== Atraid, All-trans retinoic acid-induced differentiation factor, Mus musculus [Q6PGD0] ==

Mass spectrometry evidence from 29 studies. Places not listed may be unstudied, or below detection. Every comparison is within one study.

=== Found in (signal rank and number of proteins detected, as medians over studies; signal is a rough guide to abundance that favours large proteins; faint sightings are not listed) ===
- cardiac outflow tract: no. 1500 of 6200 (1 study)
- lung tumor: no. 1700 of 5500 (1 study)
- pancreatic cancer cells: no. 2600 of 7100 (1 study)
- spinal cord stem cell cultures: no. 2800 of 7700 (1 study)
- pancreatic islets: no. 3700 of 7200 (2 studies, 2800 to 4600)
- embryonic fibroblasts: no. 4700 of 8900 (2 studies, 4300 to 5000)
- cortical neurons: no. 4300 of 7300 (2 studies, 3500 to 5100)
- liver: no. 4300 of 7500 (2 studies, 4300 to 4400)
- mast cells: no. 4100 of 6600 (1 study)
- CD4+ T cells: no. 4700 of 7100 (1 study)
- thalamus: no. 5300 of 8800 (1 study)
- brain: no. 5200 of 8300 (1 study)
- pancreas: no. 5400 of 7900 (1 study)

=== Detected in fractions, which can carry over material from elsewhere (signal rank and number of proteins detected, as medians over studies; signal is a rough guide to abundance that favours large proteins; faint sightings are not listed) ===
- GT1-7 cells, mitochondria: no. 1000 of 3400 (1 study)

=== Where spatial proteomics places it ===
- lysosome: E14TG2a cells

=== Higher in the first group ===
- FOXK1 overexpression vs empty vector, both activated with CD3/CD28 for 24 h — primary CD4+ T cells from mice transduced with a Foxk1 vector vs primary CD4+ T cells from mice transduced with an empty vector — 1.5× (n=4)
- CD3/CD28 activation for 48 h vs non-stimulated, empty vector — primary CD4+ T cells from mice transduced with an empty vector — 1.9× (n=4)
- CYLD-deficient vs wild-type, day 3 of reprogramming — mouse embryonic fibroblasts and early iPSC colonies during reprogramming with Yamanaka factors — 2.5× (n=3)
- 450 mOsm/l medium vs 350 mOsm/l control, both at 37 °C — quiescent primary lung fibroblasts from mice, grown to confluence in culture — 1.8× (n=2)
- IgE and IL-4 vs untreated — cultured primary mouse mast cells — 2× (n=4)

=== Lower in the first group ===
- LPS (24 h) vs untreated, in wild type cells — immortalized adult-derived mouse microglial (IMG) cells — 1.5× (n=3)
- hepatocyte Tsc1 knockout with RagA GTP vs wild type — livers of adult female mice after 24 h fasting — 1.4× (n=4)
- Mfn2 knockout vs control, at 8 weeks — YFP-high sorted Purkinje neurons of mice — 2.2× (n=3)

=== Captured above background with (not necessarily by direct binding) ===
- LysoTag lysosome IP vs mock IP, wild-type VPS35 — anti-HA pull-downs from immortalized mouse embryonic fibroblasts — 11× (n=6)
- LysoTag lysosome IP vs mock IP, VPS35 D620N — anti-HA pull-downs from immortalized mouse embryonic fibroblasts — 23× (n=6)
- LysoTag lysosome IP vs mock IP — anti-HA pull-downs from homozygous VPS35 D620N knock-in mouse embryonic fibroblasts — 8.8× (n=6)
- LysoTag (L+) lysosome IP vs control (L-) IP — lysosome immunoprecipitates from liver of adult mice — 140× (n=3)
- TMEM192-3xHA anti-HA LysoIP vs untagged background, cells without human APOE — anti-HA lysosome immunoprecipitates from mouse Neuro-2a neuroblastoma cells — 18× (n=3)
- TMEM192-3xHA anti-HA LysoIP vs untagged background, cells expressing human APOE4 — anti-HA lysosome immunoprecipitates from mouse Neuro-2a neuroblastoma cells — 140× (n=3)

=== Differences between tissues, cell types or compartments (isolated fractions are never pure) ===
- cTECs vs mTECs — Mus musculus — 1.4× higher (n=3)